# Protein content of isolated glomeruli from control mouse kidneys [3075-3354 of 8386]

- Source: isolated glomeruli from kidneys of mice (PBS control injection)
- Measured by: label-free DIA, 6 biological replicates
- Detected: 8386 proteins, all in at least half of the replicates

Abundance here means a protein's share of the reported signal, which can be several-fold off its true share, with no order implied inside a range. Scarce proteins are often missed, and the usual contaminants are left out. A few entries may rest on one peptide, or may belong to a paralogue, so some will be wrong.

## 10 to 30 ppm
- Aacs – Acetoacetyl-CoA synthetase
- Aarsd1 – Alanyl-tRNA editing protein Aarsd1
- Abca3 – Phospholipid-transporting ATPase ABCA3
- Abcd4 – Lysosomal cobalamin transporter ABCD4
- Abhd12 – Lysophosphatidylserine lipase ABHD12
- Acbd4 – ACB domain-containing protein
- Acmsd – 2-amino-3-carboxymuconate-6-semialdehyde decarboxylase
- Acsl6 – Long-chain-fatty-acid--CoA ligase 6
- Aga – N(4)-(beta-N-acetylglucosaminyl)-L-asparaginase
- Agmat – Guanidino acid hydrolase, mitochondrial
- Agpat3 – 1-acyl-sn-glycerol-3-phosphate acyltransferase gamma
- Ahctf1 – Protein ELYS
- Akr1b7 – Aldo-keto reductase family 1 member B7
- Akr1c14 – Aldo_ket_red domain-containing protein
- Akr1e2 – 1,5-anhydro-D-fructose reductase
- Amotl2 – Angiomotin-like protein 2
- Ano10 – Anoctamin-10
- Ap3d1 – AP-3 complex subunit delta-1
- Apcs – Serum amyloid P-component
- Arhgap32 – Rho GTPase-activating protein 32
- Arhgef18 – Rho guanine nucleotide exchange factor 18
- Aspscr1 – Tether containing UBX domain for GLUT4
- Atp8b4 – Phospholipid-transporting ATPase
- Atp9a – Probable phospholipid-transporting ATPase IIA
- Bag5 – BAG family molecular chaperone regulator 5
- Bcap31 – B-cell receptor-associated protein 31
- Bcl2l1 – Bcl-2-like protein 1
- Bcl7c – B-cell CLL/lymphoma 7 protein family member C
- Bmpr2 – Bone morphogenetic protein receptor type-2
- Borcs8 – BLOC-1-related complex subunit 8
- C5 – Complement C5
- Camk2g – Calcium/calmodulin-dependent protein kinase type II subunit gamma
- Casp12 – Caspase-12
- Ccdc12 – Coiled-coil domain-containing protein 12
- Ccdc91 – Coiled-coil domain-containing protein 91
- Ccl9 – C-C motif chemokine 9
- Ccn2 – CCN family member 2
- Cdc73 – Parafibromin
- Cdipt – CDP-diacylglycerol--inositol 3-phosphatidyltransferase
- Cdk17 – Cyclin-dependent kinase 17
- Cdk5 – Cyclin-dependent kinase 5
- Cemip2 – Cell surface hyaluronidase
- Cggbp1 – CGG triplet repeat-binding protein 1
- Chchd5 – Coiled-coil-helix-coiled-coil-helix domain-containing protein 5
- Chmp1b2 – Charged multivesicular body protein 1B2
- Chtop – Chromatin target of PRMT1 protein
- Cic – Protein capicua homolog
- Clic3 – Chloride intracellular channel protein 3
- Cmas – N-acylneuraminate cytidylyltransferase
- Cmtm7 – CKLF-like MARVEL transmembrane domain-containing protein 7
- Cnnm2 – Metal transporter CNNM2
- Cnpy4 – Protein canopy homolog 4
- Commd9 – COMM domain-containing protein 9
- Cpe – Carboxypeptidase E
- Creg1 – Protein CREG1
- Csk – Tyrosine-protein kinase CSK
- Ctss – Cathepsin S
- Cttnbp2nl – CTTNBP2 N-terminal-like protein
- Cul4a – Cullin-4A
- Cyp4a12a – Cytochrome P450 4A12A
- Dars2 – Aspartate--tRNA ligase, mitochondrial
- Dcn – Decorin
- Ddx18 – ATP-dependent RNA helicase DDX18
- Denr – Density-regulated protein
- Derpc – Decreased expression in renal and prostate cancer protein
- Dgat1 – Diacylglycerol O-acyltransferase 1
- Dhx30 – ATP-dependent RNA helicase DHX30
- Dock9 – Dedicator of cytokinesis protein 9
- Dpm1 – Dolichol-phosphate mannosyltransferase subunit 1
- Drap1 – Dr1-associated corepressor
- Dync1i1 – Cytoplasmic dynein 1 intermediate chain 1
- Efl1 – Elongation factor-like GTPase 1
- Egf – Pro-epidermal growth factor
- Eif1a – Eukaryotic translation initiation factor 1A
- Eif2b5 – Translation initiation factor eIF2B subunit epsilon
- Eif3f – Eukaryotic translation initiation factor 3 subunit F
- Elp1 – Elongator complex protein 1
- Enpp5 – Ectonucleotide pyrophosphatase/phosphodiesterase family member 5
- Ephb4 – Ephrin type-B receptor 4
- Erbin – Erbin
- Ermp1 – Endoplasmic reticulum metallopeptidase 1
- Etf1 – Eukaryotic peptide chain release factor subunit 1
- Exoc2 – Exocyst complex component 2
- Exoc3 – Exocyst complex component 3
- Fads1 – Acyl-CoA (8-3)-desaturase
- Fam177a1 – Protein FAM177A1
- Fanca – Fanconi anemia group A protein homolog
- Far1 – Fatty acyl-CoA reductase 1
- Fasn – Fatty acid synthase
- Fat1 – FAT atypical cadherin 1
- Fcgrt – IgG receptor FcRn large subunit p51
- Fgf2 – Fibroblast growth factor 2
- Fmo4 – Dimethylaniline monooxygenase [N-oxide-forming] 4
- Fryl – FRY-like transcription coactivator
- Fut11 – GDP-fucose protein O-fucosyltransferase 4
- Fyco1 – FYVE and coiled-coil domain-containing protein 1
- G6pdx – Glucose-6-phosphate 1-dehydrogenase X
- Gapvd1 – GTPase-activating protein and VPS9 domain-containing protein 1
- Gata3 – Trans-acting T-cell-specific transcription factor GATA-3
- Gbe1 – 1,4-alpha-glucan-branching enzyme
- Gclm – Glutamate--cysteine ligase regulatory subunit
- Gfus – GDP-L-fucose synthase
- Gigyf2 – GRB10-interacting GYF protein 2
- Glipr2 – Golgi-associated plant pathogenesis-related protein 1
- Gmeb2 – Glucocorticoid modulatory element-binding protein 2
- Gna12 – Guanine nucleotide-binding protein subunit alpha-12
- Golga7 – Golgin subfamily A member 7
- Golm1 – Golgi membrane protein 1
- Grcc10 – Protein C10
- Gstt2 – Glutathione S-transferase theta-2
- Gucy1a1 – Guanylate cyclase soluble subunit alpha-1
- Guk1 – Guanylate kinase
- Hapln1 – Hyaluronan and proteoglycan link protein 1
- Hmgcs2 – Hydroxymethylglutaryl-CoA synthase, mitochondrial
- Hnf1a – Hepatocyte nuclear factor 1-alpha
- Hycc1 – Hyccin
- Iba57 – Iron-sulfur cluster assembly factor IBA57, mitochondrial
- Idi1 – Isopentenyl-diphosphate Delta-isomerase 1
- Ifi35 – Interferon-induced 35 kDa protein homolog
- Ighg1 – Ig gamma-1 chain C region, membrane-bound form
- Inppl1 – Phosphatidylinositol 3,4,5-trisphosphate 5-phosphatase 2
- Iqsec1 – IQ motif and SEC7 domain-containing protein 1
- Iqsec2 – IQ motif and SEC7 domain-containing protein 2
- Itga7 – Integrin alpha-7
- Jcad – Junctional cadherin 5-associated protein
- Kat6a – Histone acetyltransferase KAT6A
- Kcmf1 – E3 ubiquitin-protein ligase KCMF1
- Kcna10 – Potassium voltage-gated channel subfamily A member 10
- Kcnj16 – Inward rectifier potassium channel 16
- Kif2a – Kinesin-like protein KIF2A
- Kpna3 – Importin subunit alpha-4
- Larp1 – La-related protein 1
- Larp4b – La-related protein 4B
- Lclat1 – Lysocardiolipin acyltransferase 1
- Lifr – Leukemia inhibitory factor receptor
- Lipa – Lysosomal acid lipase/cholesteryl ester hydrolase
- Lmtk2 – Serine/threonine-protein kinase LMTK2
- Mad1l1 – Mitotic spindle assembly checkpoint protein MAD1
- Man1a2 – Mannosyl-oligosaccharide 1,2-alpha-mannosidase IB
- Map2k2 – Dual specificity mitogen-activated protein kinase kinase 2
- Map2k6 – Dual specificity mitogen-activated protein kinase kinase 6
- Marchf5 – E3 ubiquitin-protein ligase MARCHF5
- Mbnl3 – Muscleblind-like protein 3
- Mcm4 – DNA replication licensing factor MCM4
- Mcrip1 – Mapk-regulated corepressor-interacting protein 1
- Mgst1 – Microsomal glutathione S-transferase 1
- Miox – Inositol oxygenase
- Mipep – Mitochondrial intermediate peptidase
- Mov10 – Putative helicase MOV-10
- Mrpl33 – Large ribosomal subunit protein bL33m
- Mrpl34 – Large ribosomal subunit protein bL34m
- Mrpl35 – Large ribosomal subunit protein bL35m
- Mrpl37 – Large ribosomal subunit protein mL37
- Mrpl49 – Large ribosomal subunit protein mL49
- Mrpl55 – Large ribosomal subunit protein mL55
- Mrps14 – Small ribosomal subunit protein uS14m
- Mrps21 – Small ribosomal subunit protein bS21m
- Mtg1 – Mitochondrial ribosome-associated GTPase 1
- Mtmr2 – Phosphatidylinositol-3,5-bisphosphate 3-phosphatase MTMR2
- Nab2 – NGFI-A-binding protein 2
- Nat8f7 – N-acetyltransferase family 8 member 7
- Ncor2 – Nuclear receptor corepressor 2
- Ndufaf3 – NADH dehydrogenase [ubiquinone] 1 alpha subcomplex assembly factor 3
- Neo1 – Neogenin
- Nlrx1 – NLR family member X1
- Nop10 – H/ACA ribonucleoprotein complex subunit 3
- Nos3 – Nitric oxide synthase 3
- Nppa – Natriuretic peptides A
- Nr3c1 – Glucocorticoid receptor
- Nras – GTPase NRas
- Nudt12 – NAD-capped RNA hydrolase NUDT12
- Nufip2 – FMR1-interacting protein NUFIP2
- Nup155 – Nuclear pore complex protein Nup155
- Nup210 – Nuclear pore membrane glycoprotein 210
- Nup214 – Nuclear pore complex protein Nup214
- Nup43 – Nucleoporin Nup43
- Nxf1 – Nuclear RNA export factor 1
- Ocln – Occludin
- Os9 – Protein OS-9
- P01631 – Ig kappa chain V-II region 26-10
- P01654 – Ig kappa chain V-III region PC 2880/PC 1229
- P4ha2 – Prolyl 4-hydroxylase subunit alpha-2
- Pbrm1 – Protein polybromo-1
- Pdf – Peptide deformylase, mitochondrial
- Pds5a – Sister chromatid cohesion protein PDS5 homolog A
- Pdxdc1 – Pyridoxal-dependent decarboxylase domain-containing protein 1
- Phf1 – PHD finger protein 1
- Piezo1 – Piezo-type mechanosensitive ion channel component 1
- Pip4k2a – Phosphatidylinositol 5-phosphate 4-kinase type-2 alpha
- Pip4k2c – Phosphatidylinositol 5-phosphate 4-kinase type-2 gamma
- Pip4p1 – Type 1 phosphatidylinositol 4,5-bisphosphate 4-phosphatase
- Pisd – Phosphatidylserine decarboxylase proenzyme, mitochondrial
- Poglut3 – Protein O-glucosyltransferase 3
- Prrc2b – Protein PRRC2B
- Psmb4 – Proteasome subunit beta type-4
- Psmd5 – 26S proteasome non-ATPase regulatory subunit 5
- Ptprm – Receptor-type tyrosine-protein phosphatase mu
- Rab3gap2 – Rab3 GTPase-activating protein non-catalytic subunit
- Rbm15b – Putative RNA-binding protein 15B
- Rbm28 – RNA-binding protein 28
- Rbm41 – RNA-binding protein 41
- Rbm42 – RNA-binding protein 42
- Rbpms2 – RNA-binding protein with multiple splicing 2
- Rdh9 – Cis-retinol/androgen dehydrogenase type 3
- Reck – Reversion-inducing cysteine-rich protein with Kazal motifs
- Renbp – N-acylglucosamine 2-epimerase
- Rimoc1 – RAB7A-interacting MON1-CCZ1 complex subunit 1
- Rnf20 – E3 ubiquitin-protein ligase BRE1A
- Rnf40 – E3 ubiquitin-protein ligase BRE1B
- Robo2 – Roundabout homolog 2
- Rpusd3 – Mitochondrial mRNA pseudouridine synthase Rpusd3
- Rsf1 – PHD-type domain-containing protein
- Sar1b – Small COPII coat GTPase SAR1B
- Scly – Selenocysteine lyase
- Sdcbp – Syntenin-1
- Sdhd – Succinate dehydrogenase [ubiquinone] cytochrome b small subunit, mitochondrial
- Sec22a – Vesicle-trafficking protein SEC22a
- Sec23ip – SEC23-interacting protein
- Sh3bp1 – SH3 domain-binding protein 1
- Sigirr – Single Ig IL-1-related receptor
- Sirt4 – NAD-dependent protein lipoamidase sirtuin-4, mitochondrial
- Sirt5 – NAD-dependent protein deacylase sirtuin-5, mitochondrial
- Slc25a45 – Solute carrier family 25 member 45
- Slc34a3 – Sodium-dependent phosphate transport protein 2C
- Slc5a10 – Sodium/mannose cotransporter SLC5A10
- Slc5a11 – Sodium/myo-inositol cotransporter 2
- Smad2 – Mothers against decapentaplegic homolog 2
- Smpd2 – Sphingomyelin phosphodiesterase 2
- Snx8 – Sorting nexin-8
- Sort1 – Sortilin
- Spcs2 – Signal peptidase complex subunit 2
- Spin1 – Spindlin-1
- Spta1 – Spectrin alpha chain, erythrocytic 1
- Src – Proto-oncogene tyrosine-protein kinase Src
- Srgap1 – SLIT-ROBO Rho GTPase-activating protein 1
- Srgap2 – SLIT-ROBO Rho GTPase-activating protein 2
- Srp9 – Signal recognition particle 9 kDa protein
- St14 – Suppressor of tumorigenicity 14 protein homolog
- Stag1 – Cohesin subunit SA-1
- Stom – Stomatin
- Stx16 – Syntaxin-16
- Tanc1 – Protein TANC1
- Tbc1d1 – TBC1 domain family member 1
- Tbc1d15 – TBC1 domain family member 15
- Tbcc – Tubulin-specific chaperone C
- Tcea1 – Transcription elongation factor A protein 1
- Tcirg1 – V-type proton ATPase subunit a
- Them7 – 4HBT domain-containing protein
- Timm10 – Mitochondrial import inner membrane translocase subunit Tim10
- Tm2d2 – TM2 domain-containing protein 2
- Tmem230 – Transmembrane protein 230
- Tmem88 – Transmembrane protein 88
- Tmigd1 – Transmembrane and immunoglobulin domain-containing protein 1
- Tpk1 – Thiamine pyrophosphokinase 1
- Tpp2 – Tripeptidyl-peptidase 2
- Tprn – Taperin
- Trabd – TraB domain-containing protein
- Trpv4 – Transient receptor potential cation channel subfamily V member 4
- Tuba1c – Tubulin alpha-1C chain
- Tubb2b – Tubulin beta-2B chain
- Tvp23b – Golgi apparatus membrane protein TVP23 homolog B
- Ubqln4 – Ubiquilin-4
- Uchl3 – Ubiquitin carboxyl-terminal hydrolase isozyme L3
- Uqcc4 – Ubiquinol-cytochrome c reductase complex assembly factor 4
- Usp19 – Ubiquitin carboxyl-terminal hydrolase 19
- Utp18 – U3 small nucleolar RNA-associated protein 18 homolog
- Vmn1r192 – Vomeronasal type-1 receptor
- Vps4a – Vacuolar protein sorting-associated protein 4A
- Vrk1 – Serine/threonine-protein kinase VRK1
- Vti1a – Vesicle transport through interaction with t-SNAREs homolog 1A
- Wars2 – Tryptophan--tRNA ligase, mitochondrial
- Wdr24 – GATOR2 complex protein WDR24
- Wnk1 – Serine/threonine-protein kinase WNK1
- Xirp2 – Xin actin-binding repeat-containing protein 2
- Ythdc1 – YTH domain-containing protein 1
- Zc3h11a – Zinc finger CCCH domain-containing protein 11A
- Zcchc8 – Zinc finger CCHC domain-containing protein 8
- Zfr – Zinc finger RNA-binding protein
- Znf385b – Zinc finger protein 385B
- Znf830 – Zinc finger protein 830